== PA4069, dTDP-4-dehydrorhamnose reductase, Pseudomonas aeruginosa ==

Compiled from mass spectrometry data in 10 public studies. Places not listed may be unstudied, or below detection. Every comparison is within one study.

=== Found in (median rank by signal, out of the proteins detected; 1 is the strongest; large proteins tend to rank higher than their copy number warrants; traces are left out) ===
• cultured cells (Pseudomonas aeruginosa with Pseudomonas phage WCHPA-P1)	#1100 of 3400 (1 study)
• cultured cells (Pseudomonas aeruginosa with Pseudomonas phage phiKZ)	#1300 of 3000 (2 studies, 1200 to 1400)
• cultured cells	#1500 of 3100 (8 studies, middle half 1300 to 1600)

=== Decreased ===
• Pseudomonas aeruginosa cultured in LB medium to early stationary phase; oxaborole-resistant mutant 5 vs wild type: 1.6× (n=4)
• Pseudomonas aeruginosa cultured in LB medium to early stationary phase; oxaborole-resistant mutant 7 vs wild type: 1.7× (n=4)
• Pseudomonas aeruginosa cultured in LB medium to early stationary phase; oxaborole-resistant mutant 11 vs wild type: 2.3× (n=4)